# BROX – BRO1 domain-containing protein BROX, Gallus gallus

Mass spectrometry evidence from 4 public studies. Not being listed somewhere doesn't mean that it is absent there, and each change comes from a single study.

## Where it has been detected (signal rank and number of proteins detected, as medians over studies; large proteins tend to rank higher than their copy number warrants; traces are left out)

brain	rank 950 of 6300 (1 study)
liver	rank 2300 of 5300 (1 study)
DT40 cells	rank 3800 of 6100 (1 study)
midbrain	rank 3900 of 5800 (1 study)